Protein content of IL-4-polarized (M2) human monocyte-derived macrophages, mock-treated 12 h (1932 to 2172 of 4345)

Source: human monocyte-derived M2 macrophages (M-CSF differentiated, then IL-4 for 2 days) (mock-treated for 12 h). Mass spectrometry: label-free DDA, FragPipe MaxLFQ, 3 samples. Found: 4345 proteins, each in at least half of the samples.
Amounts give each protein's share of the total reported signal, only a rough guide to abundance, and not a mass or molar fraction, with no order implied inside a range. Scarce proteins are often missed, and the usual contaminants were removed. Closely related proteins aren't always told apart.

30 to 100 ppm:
ATP-binding cassette sub-family D member 1 (ABCD1) [P33897]; ATP-binding cassette sub-family E member 1 (ABCE1) [P61221]; Short/branched chain specific acyl-CoA dehydrogenase, mitochondrial (ACADSB) [P45954]; Adenosine kinase (ADK) [P55263]; 2-aminoethanethiol dioxygenase (ADO) [Q96SZ5]; Adenylosuccinate lyase (ADSL) [P30566]; 1-acyl-sn-glycerol-3-phosphate acyltransferase gamma (AGPAT3) [Q9NRZ7]; Protein AHNAK2 (AHNAK2) [Q8IVF2]; Ferroptosis suppressor protein 1 (AIFM2) [Q9BRQ8]; Dolichyl-phosphate beta-glucosyltransferase (ALG5) [Q9Y673]; Polyunsaturated fatty acid lipoxygenase ALOX15B (ALOX15B) [O15296]; Anoctamin-6 (ANO6) [Q4KMQ2]; AP-3 complex subunit sigma-1 (AP3S1) [Q92572]; Amyloid beta A4 precursor protein-binding family B member 1-interacting protein (APBB1IP) [Q7Z5R6]; Methylthioribulose-1-phosphate dehydratase (APIP) [Q96GX9]; Brefeldin A-inhibited guanine nucleotide-exchange protein 2 (ARFGEF2) [Q9Y6D5]; Rho GTPase-activating protein 45 (ARHGAP45) [Q92619]; Rho guanine nucleotide exchange factor 6 (ARHGEF6) [Q15052]; ADP-ribosylation factor-like protein 15 (ARL15) [Q9NXU5]; Arpin (ARPIN) [Q7Z6K5].
Beta-arrestin-2 (ARRB2) [P32121]; Polyamine-transporting ATPase 13A3 (ATP13A3) [Q9H7F0]; Sarcoplasmic/endoplasmic reticulum calcium ATPase 3 (ATP2A3) [Q93084]; ATP synthase peripheral stalk subunit F6, mitochondrial (ATP5PF) [P18859]; Tyrosine-protein kinase BTK (BTK) [Q06187]; Mitotic checkpoint protein BUB3 (BUB3) [O43684]; Cell cycle and apoptosis regulator protein 2 (CCAR2) [Q8N163]; Monocyte differentiation antigen CD14 (CD14) [P08571]; CD180 antigen (CD180) [Q99467]; Cell division cycle 5-like protein (CDC5L) [Q99459]; Cadherin-1 (CDH1) [P12830]; CCAAT/enhancer-binding protein beta (CEBPB) [P17676]; Centrosomal protein of 170 kDa (CEP170) [Q5SW79]; Charged multivesicular body protein 2b (CHMP2B) [Q9UQN3]; Probable cytosolic iron-sulfur protein assembly protein CIAO1 (CIAO1) [O76071]; Cold-inducible RNA-binding protein (CIRBP) [Q14011]; CDGSH iron-sulfur domain-containing protein 1 (CISD1) [Q9NZ45]; Mitochondrial disaggregase (CLPB) [Q9H078]; CCR4-NOT transcription complex subunit 1 (CNOT1) [A5YKK6]; COMM domain-containing protein 4 (COMMD4) [Q9H0A8].
NADPH-dependent 3-demethoxyubiquinone 3-hydroxylase, mitochondrial (COQ7) [Q99807]; Cytochrome c oxidase assembly protein COX20, mitochondrial (COX20) [Q5RI15]; Cleavage and polyadenylation specificity factor subunit 1 (CPSF1) [Q10570]; Catenin alpha-1 (CTNNA1) [P35221]; Catenin delta-1 (CTNND1) [O60716]; Cullin-2 (CUL2) [Q13617]; Cullin-4A (CUL4A) [Q13619]; Cytochrome P450 20A1 (CYP20A1) [Q6UW02]; Cytohesin-1 (CYTH1) [Q15438]; CXXC motif containing zinc binding protein (CZIB) [Q9NWV4]; Probable ATP-dependent RNA helicase DDX46 (DDX46) [Q7L014]; Dehydrogenase/reductase SDR family member 9 (DHRS9) [Q9BPW9]; Pre-mRNA-splicing factor ATP-dependent RNA helicase PRP16 (DHX38) [Q92620]; Endoribonuclease Dicer (DICER1) [Q9UPY3]; Disco-interacting protein 2 homolog B (DIP2B) [Q9P265]; DnaJ homolog subfamily C member 8 (DNAJC8) [O75937]; Dynamin-1-like protein (DNM1L) [O00429]; Dipeptidyl peptidase 9 (DPP9) [Q86TI2]; Destrin (DSTN) [P60981]; ER degradation-enhancing alpha-mannosidase-like protein 2 (EDEM2) [Q9BV94].
EH domain-binding protein 1-like protein 1 (EHBP1L1) [Q8N3D4]; Translation initiation factor eIF2B subunit alpha (EIF2B1) [Q14232]; Eukaryotic translation initiation factor 3 subunit M (EIF3M) [Q7L2H7]; Eukaryotic translation initiation factor 4 gamma 2 (EIF4G2) [P78344]; Eukaryotic translation initiation factor 5B (EIF5B) [O60841]; EMILIN-2 (EMILIN2) [Q9BXX0]; Epidermal growth factor receptor substrate 15 (EPS15) [P42566]; Extended synaptotagmin-2 (ESYT2) [A0FGR8]; Exocyst complex component 3 (EXOC3) [O60645]; Fatty acyl-CoA reductase 2 (FAR2) [Q96K12]; Fatty acid synthase (FASN) [P49327]; Low affinity immunoglobulin epsilon Fc receptor (FCER2) [P06734]; Low affinity immunoglobulin gamma Fc region receptor II-a (FCGR2A) [P12318]; FYVE, RhoGEF and PH domain-containing protein 2 (FGD2) [Q7Z6J4]; Peptidyl-prolyl cis-trans isomerase FKBP1A (FKBP1A) [P62942]; Formin-binding protein 1 (FNBP1) [Q96RU3]; Far upstream element-binding protein 1 (FUBP1) [Q96AE4]; Frataxin, mitochondrial (FXN) [Q16595]; N-acetylgalactosamine-6-sulfatase (GALNS) [P34059]; Polypeptide N-acetylgalactosaminyltransferase 6 (GALNT6) [Q8NCL4].
Growth arrest-specific protein 7 (GAS7) [O60861]; GRIP and coiled-coil domain-containing protein 1 (GCC1) [Q96CN9]; Glutathione hydrolase 1 proenzyme (GGT1) [P19440]; Glucose-induced degradation protein 8 homolog (GID8) [Q9NWU2]; ARF GTPase-activating protein GIT2 (GIT2) [Q14161]; Mannose-1-phosphate guanylyltransferase catalytic subunit beta (GMPPB) [Q9Y5P6]; EKC/KEOPS complex subunit GON7 (GON7) [Q9BXV9]; Golgi SNAP receptor complex member 1 (GOSR1) [O95249]; Golgi SNAP receptor complex member 2 (GOSR2) [O14653]; Glycerol-3-phosphate acyltransferase 3 (GPAT3) [Q53EU6]; Maleylacetoacetate isomerase (GSTZ1) [O43708]; Hydroxyacylglutathione hydrolase, mitochondrial (HAGH) [Q16775]; Hepatitis A virus cellular receptor 2 (HAVCR2) [Q8TDQ0]; Haloacid dehalogenase-like hydrolase domain-containing protein 3 (HDHD3) [Q9BSH5]; Hepatocyte growth factor-regulated tyrosine kinase substrate (HGS) [O14964]; High mobility group nucleosome-binding domain-containing protein 4 (HMGN4) [O00479]; 17S U2 SnRNP complex component HTATSF1 (HTATSF1) [O43719]; Isocitrate dehydrogenase [NAD] subunit gamma, mitochondrial (IDH3G) [P51553]; IQ motif and SEC7 domain-containing protein 1 (IQSEC1) [Q6DN90]; Integrin alpha-IIb (ITGA2B) [P08514].
Integrin alpha-6 (ITGA6) [P23229]; Integrin beta-3 (ITGB3) [P05106]; Intersectin-2 (ITSN2) [Q9NZM3]; Protein jagunal homolog 1 (JAGN1) [Q8N5M9]; Uncharacterized protein KIAA2013 (KIAA2013) [Q8IYS2]; Kinesin-like protein KIF1B (KIF1B) [O60333]; Kinesin light chain 1 (KLC1) [Q07866]; Kynurenine--oxoglutarate transaminase 3 (KYAT3) [Q6YP21]; La-related protein 1 (LARP1) [Q6PKG0]; LEM domain-containing protein 2 (LEMD2) [Q8NC56]; Leukocyte immunoglobulin-like receptor subfamily B member 1 (LILRB1) [Q8NHL6]; Lysophospholipid acyltransferase 5 (LPCAT3) [Q6P1A2]; U6 snRNA-associated Sm-like protein LSm8 (LSM8) [O95777]; Protein mago nashi homolog (MAGOH) [P61326]; Mannosyl-oligosaccharide 1,2-alpha-mannosidase IA (MAN1A1) [P33908]; Dual specificity mitogen-activated protein kinase kinase 3 (MAP2K3) [P46734]; MAP7 domain-containing protein 1 (MAP7D1) [Q3KQU3]; Mitochondrial antiviral-signaling protein (MAVS) [Q7Z434]; Methionine aminopeptidase 2 (METAP2) [P50579]; Lysosomal dipeptide transporter MFSD1 (MFSD1) [Q9H3U5].
Misshapen-like kinase 1 (MINK1) [Q8N4C8]; Mitochondrial intermediate peptidase (MIPEP) [Q99797]; Macrophage-expressed gene 1 protein (MPEG1) [Q2M385]; Large ribosomal subunit protein bL12m (MRPL12) [P52815]; Small ribosomal subunit protein mS26 (MRPS26) [Q9BYN8]; NAD kinase (NADK) [O95544]; Neurobeachin-like protein 2 (NBEAL2) [Q6ZNJ1]; SH2/SH3 adapter protein NCK1 (NCK1) [P16333]; NADH dehydrogenase [ubiquinone] 1 alpha subcomplex subunit 11 (NDUFA11) [Q86Y39]; NADH dehydrogenase [ubiquinone] 1 alpha subcomplex subunit 6 (NDUFA6) [P56556]; NADH dehydrogenase [ubiquinone] 1 beta subcomplex subunit 11, mitochondrial (NDUFB11) [Q9NX14]; NADH dehydrogenase [ubiquinone] iron-sulfur protein 7, mitochondrial (NDUFS7) [O75251]; NADH dehydrogenase [ubiquinone] iron-sulfur protein 8, mitochondrial (NDUFS8) [O00217]; Nuclear factor NF-kappa-B p105 subunit (NFKB1) [P19838]; NFU1 iron-sulfur cluster scaffold homolog, mitochondrial (NFU1) [Q9UMS0]; ADP-sugar pyrophosphatase (NUDT5) [Q9UKK9]; Nuclear transport factor 2 (NUTF2) [P61970]; 2'-5'-oligoadenylate synthase 3 (OAS3) [Q9Y6K5]; Opioid growth factor receptor-like protein 1 (OGFRL1) [Q5TC84]; Optic atrophy 3 protein (OPA3) [Q9H6K4].
Prolyl 3-hydroxylase 1 (P3H1) [Q32P28]; Bifunctional phosphoribosylaminoimidazole carboxylase/phosphoribosylaminoimidazole succinocarboxamide synthetase (PAICS) [P22234]; Polyadenylate-binding protein-interacting protein 1 (PAIP1) [Q9H074]; Propionyl-CoA carboxylase beta chain, mitochondrial (PCCB) [P05166]; Protein disulfide-isomerase A5 (PDIA5) [Q14554]; Serine/threonine-protein phosphatase PGAM5, mitochondrial (PGAM5) [Q96HS1]; 14 kDa phosphohistidine phosphatase (PHPT1) [Q9NRX4]; Phosphatidylinositol 4-kinase alpha (PI4KA) [P42356]; GPI-anchor transamidase component PIGS (PIGS) [Q96S52]; Phosphatidylinositol 3-kinase regulatory subunit alpha (PIK3R1) [P27986]; Phosphatidylinositol 5-phosphate 4-kinase type-2 gamma (PIP4K2C) [Q8TBX8]; Urokinase-type plasminogen activator (PLAU) [P00749]; 1-phosphatidylinositol 4,5-bisphosphate phosphodiesterase gamma-2 (PLCG2) [P16885]; Phospholipase D1 (PLD1) [Q13393]; Pleckstrin homology domain-containing family F member 2 (PLEKHF2) [Q9H8W4]; Pleckstrin homology domain-containing family O member 1 (PLEKHO1) [Q53GL0]; Pleiotropic regulator 1 (PLRG1) [O43660]; Mitochondrial-processing peptidase subunit beta (PMPCB) [O75439]; Pinin (PNN) [Q9H307]; Inorganic pyrophosphatase (PPA1) [Q15181].
Protein phosphatase 3 catalytic subunit alpha (PPP3CA) [Q08209]; Guanine nucleotide-exchange factor SEC12 (PREB) [Q9HCU5]; Protein kinase C beta type (PRKCB) [P05771]; Protein arginine N-methyltransferase 1 (PRMT1) [Q99873]; Serine/threonine-protein kinase PRP4 homolog (PRP4K) [Q13523]; Ribose-phosphate pyrophosphokinase 2 (PRPS2) [P11908]; Phosphoribosyl pyrophosphate synthase-associated protein 2 (PRPSAP2) [O60256]; Peroxiredoxin-like 2A (PRXL2A) [Q9BRX8]; 26S proteasome non-ATPase regulatory subunit 5 (PSMD5) [Q16401]; Proteasome inhibitor PI31 subunit (PSMF1) [Q92530]; Paraspeckle component 1 (PSPC1) [Q8WXF1]; Prostaglandin E synthase 2 (PTGES2) [Q9H7Z7]; Transcriptional regulator protein Pur-beta (PURB) [Q96QR8]; Periodic tryptophan protein 1 homolog (PWP1) [Q13610]; Rab3 GTPase-activating protein catalytic subunit (RAB3GAP1) [Q15042]; UV excision repair protein RAD23 homolog A (RAD23A) [P54725]; Ran GTPase-activating protein 1 (RANGAP1) [P46060]; Ras-associated and pleckstrin homology domains-containing protein 1 (RAPH1) [Q70E73]; Histone-binding protein RBBP7 (RBBP7) [Q16576]; Raftlin (RFTN1) [Q14699].
Regulator of G-protein signaling 19 (RGS19) [P49795]; Rho-related GTP-binding protein RhoF (RHOF) [Q9HBH0]; Small ribosomal subunit protein eS28 (RPS28) [P62857]; Small ribosomal subunit protein eS4, Y isoform 1 (RPS4Y1) [P22090]; RuvB-like 1 (RUVBL1) [Q9Y265]; N-sulphoglucosamine sulphohydrolase (SGSH) [P51688]; SH3 domain-binding protein 1 (SH3BP1) [Q9Y3L3]; Sialoadhesin (SIGLEC1) [Q9BZZ2]; Solute carrier family 15 member 4 (SLC15A4) [Q8N697]; Solute carrier family 2, facilitated glucose transporter member 3 (SLC2A3) [P11169]; Large neutral amino acids transporter small subunit 4 (SLC43A2) [Q8N370]; Sodium- and chloride-dependent taurine transporter (SLC6A6) [P31641]; Y+L amino acid transporter 1 (SLC7A7) [Q9UM01]; WD40 repeat-containing protein SMU1 (SMU1) [Q2TAY7]; SNARE-associated protein Snapin (SNAPIN) [O95295]; Vacuolar-sorting protein SNF8 (SNF8) [Q96H20]; Nuclear autoantigen Sp-100 (SP100) [P23497]; SPARC (SPARC) [P09486]; Serine/arginine repetitive matrix protein 1 (SRRM1) [Q8IYB3]; Serine/arginine-rich splicing factor 11 (SRSF11) [Q05519].
FACT complex subunit SSRP1 (SSRP1) [Q08945]; Signal transducing adapter molecule 1 (STAM) [Q92783]; Signal transducer and activator of transcription 5A (STAT5A) [P42229]; Serine/threonine-protein kinase 4 (STK4) [Q13043]; Stomatin-like protein 2, mitochondrial (STOML2) [Q9UJZ1]; Protein SGT1 homolog (SUGT1) [Q9Y2Z0]; Formylglycine-generating enzyme (SUMF1) [Q8NBK3]; Transcription elongation factor SPT5 (SUPT5H) [O00267]; Transgelin-2 (TAGLN2) [P37802]; Serine/threonine-protein kinase TAO3 (TAOK3) [Q9H2K8]; Transducin beta-like protein 2 (TBL2) [Q9Y4P3]; Transcription factor A, mitochondrial (TFAM) [Q00059]; Trans-Golgi network integral membrane protein 2 (TGOLN2) [O43493]; Fructose-2,6-bisphosphatase TIGAR (TIGAR) [Q9NQ88]; Protein kish-A (TMEM167A) [Q8TBQ9]; Mechanosensitive cation channel TMEM63B (TMEM63B) [Q5T3F8]; Thiol S-methyltransferase TMT1B (TMT1B) [Q6UX53]; Transportin-1 (TNPO1) [Q92973]; Tensin-1 (TNS1) [Q9HBL0]; Torsin-4A (TOR4A) [Q9NXH8].
Protein-tyrosine sulfotransferase 2 (TPST2) [O60704]; Telomerase RNA component interacting RNase (TRIR) [Q9BQ61]; Thioredoxin, mitochondrial (TXN2) [Q99757]; Ubiquitin-like modifier-activating enzyme 6 (UBA6) [A0AVT1]; Ubiquitin-conjugating enzyme E2 G2 (UBE2G2) [P60604]; Ubiquitin-conjugating enzyme E2 N (UBE2N) [P61088]; Ubiquitin carboxyl-terminal hydrolase isozyme L3 (UCHL3) [P15374]; Ubiquitin-fold modifier-conjugating enzyme 1 (UFC1) [Q9Y3C8]; Ubiquitin carboxyl-terminal hydrolase 15 (USP15) [Q9Y4E8]; Vacuolar protein sorting-associated protein 18 homolog (VPS18) [Q9P253]; Vacuolar protein-sorting-associated protein 25 (VPS25) [Q9BRG1]; Vacuolar protein sorting-associated protein 26C (VPS26C) [O14972]; Vam6/Vps39-like protein (VPS39) [Q96JC1]; Vacuolar protein sorting-associated protein 4A (VPS4A) [Q9UN37]; von Willebrand factor A domain-containing protein 5A (VWA5A) [O00534]; Putative WAS protein family homolog 3 (WASH3P) [C4AMC7]; WD repeat-containing protein 26 (WDR26) [Q9H7D7]; Serine/threonine-protein kinase WNK1 (WNK1) [Q9H4A3]; Exportin-1 (XPO1) [O14980]; Protein YIF1A (YIF1A) [O95070].
BUB3-interacting and GLEBS motif-containing protein ZNF207 (ZNF207) [O43670].